# gltB – Glutamate synthase [NADPH] large chain in Escherichia coli

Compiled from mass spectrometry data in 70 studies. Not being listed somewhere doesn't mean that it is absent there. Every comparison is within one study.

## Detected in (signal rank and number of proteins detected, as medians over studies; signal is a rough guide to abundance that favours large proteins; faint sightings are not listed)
• biofilm  rank 380 of 2400 (1 study)
• cultured cells (Escherichia coli with Eggerthella lenta)  rank 300 of 1300 (1 study)
• cultured cells (Escherichia coli with Piromyces finnis)  rank 360 of 1600 (1 study)
• cultured cells (Escherichia coli with Escherichia virus T7)  rank 480 of 2700 (1 study)
• cultured cells  rank 390 of 1600 (61 studies, middle half 150 to 660)
• cultured cells (Escherichia coli with Escherichia phage hildybeyeler)  rank 1400 of 2400 (1 study)
• SNU-C5 cells (Homo sapiens with Escherichia coli)  rank 5900 of 9100 (1 study)

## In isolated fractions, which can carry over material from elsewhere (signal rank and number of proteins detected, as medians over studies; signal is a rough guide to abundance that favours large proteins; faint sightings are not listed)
• cultured cells, OOPS interphase  rank 15 of 1100 (1 study)
• culture medium (Escherichia phage lambda with Escherichia coli)  rank 24 of 1500 (1 study)
• cultured cells, soluble fraction  rank 100 of 2100 (1 study)
• cultured cells, protein aggregates  rank 110 of 2400 (1 study)
• cultured cells, soluble high molecular weight fraction  rank 150 of 1800 (1 study)
• cultured cells, membrane vesicles  rank 300 of 1500 (1 study)
• cultured cells, membrane vesicles, gradient fraction 10  rank 270 of 1100 (1 study)
• cultured cells, membrane vesicles, gradient fraction 8  rank 400 of 2000 (1 study)
• cultured cells, membrane vesicles, gradient fraction 11  rank 470 of 1900 (1 study)
• cultured cells, membrane vesicles, gradient fraction 7  rank 480 of 2000 (1 study)
• cultured cells, membrane vesicles, gradient fraction 6  rank 550 of 2000 (1 study)
• cultured cells, membranes  rank 570 of 2000 (1 study)

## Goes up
• lon E240K suppressor vs rnpA49 parent, both at 40 C [Escherichia coli K-12 MG1655 cultures]: 1.6-fold (n=2)
• mnmA deletion vs wild type [Escherichia coli BW25113 cells grown anaerobically in LB with nitrate]: 2.4-fold (n=3)
• evolved K4Me1 vs K4e parental strain, during mevalonate production [engineered formatotrophic Escherichia coli K4 strains carrying the mevalonate pathway plasmid]: 2.3-fold (n=4)
• argR deletion vs wild type, both in glucose plus casamino acids [Escherichia coli BW25113 cells grown in M9 minimal medium]: 1.9-fold (n=3)
• EPEC-1 TirAA infection (2 h) vs uninfected [human SNU-C5 colorectal cancer cells]: 33-fold (n=2)

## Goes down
• editing-deficient IleRS vs wild-type IleRS, both with clpB deletion and valine added [Escherichia coli K-12 cells]: 1.5-fold (n=4)
• editing-deficient IleRS vs wild-type IleRS, both with clpB deletion and norvaline added [Escherichia coli K-12 cells]: 1.8-fold (n=4)
• valine added vs no addition, editing-deficient IleRS with clpB deletion [Escherichia coli K-12 cells]: 1.6-fold (n=4)
• norvaline added vs no addition, editing-deficient IleRS with clpB deletion [Escherichia coli K-12 cells]: 2.8-fold (n=4); this study has 2 more such comparisons
• periplasmic hGH production (OmpA signal peptide) vs empty vector [Escherichia coli W3110 Δrha cells carrying a rhamnose-inducible expression vector, grown in LB]: 1.6-fold (n=3)
• human serum vs RPMI medium, 2 h [Escherichia coli clinical strain MS14384 cells]: 2.4-fold (n=6)
• human serum vs RPMI medium, 2 h [Escherichia coli clinical strain MS14387 cells]: 2.3-fold (n=6)
• fur deletion vs wild type, anaerobic growth [uropathogenic Escherichia coli CFT073 cells grown in MOPS glucose minimal medium]: 1.8-fold (n=3)
• fur deletion vs wild type, anaerobic growth [Escherichia coli K-12 MG1655 cells grown in MOPS glucose minimal medium]: 2.7-fold (n=3)
• fur deletion vs wild type, aerobic growth [Escherichia coli K-12 MG1655 cells grown in MOPS glucose minimal medium]: 2.9-fold (n=3)
• miaA deletion vs wild type [extraintestinal pathogenic Escherichia coli strain UTI89 grown in LB to mid-log phase]: 1.6-fold (n=3)
• relA spoT double mutant vs wild type [Escherichia coli MG1655 cultures grown to mid-log phase]: 2.7-fold (n=3)
• early stationary phase vs exponential phase [OOPS interphase (protein-RNA adducts) from UV-cross-linked Escherichia coli K-12 DH5α cells grown in M9LB medium]: 1.4-fold (n=3)
• nitroxoline-resistant mutant M7 vs wild type [Escherichia coli ATCC 25922 grown to early stationary phase in Mueller-Hinton broth]: 1.6-fold (n=4)
• recA deletion vs wild type, both treated with ciprofloxacin [Escherichia coli ATCC 25922 cultures in LB medium]: 3.9-fold (n=6)
• 2,2'-dipyridyl (iron chelation) vs no chelator, in tusA deletion [Escherichia coli BW25113 cells grown anaerobically in LB with nitrate]: 2.1-fold (n=3)
• glucose plus casamino acids vs glucose only, wild type [Escherichia coli BW25113 cells grown in M9 minimal medium]: 3.7-fold (n=3)
• glucose plus casamino acids vs glucose only, argR deletion [Escherichia coli BW25113 cells grown in M9 minimal medium]: 1.7-fold (n=3)
• strain LY177 vs strain BW25113, both in glucose [Escherichia coli cells grown in M9 minimal medium]: 2.8-fold (n=3)
• glucose plus casamino acids vs glucose only, strain LY177 [Escherichia coli cells grown in M9 minimal medium]: 2.4-fold (n=3)
• tolC ybjP double deletion vs wild type, exponential phase [Escherichia coli BW25113 cells grown in Mueller Hinton broth, exponential phase]: 2.2-fold (n=3)
• tolC ybjP double deletion vs wild type, stationary phase [Escherichia coli BW25113 cells grown in Mueller Hinton broth, stationary phase]: 2.3-fold (n=3)
• Resc4 expression vs natural metC expression [soluble fraction of E. coli delta metC cells grown in minimal medium to stationary phase]: 2.1-fold (n=3)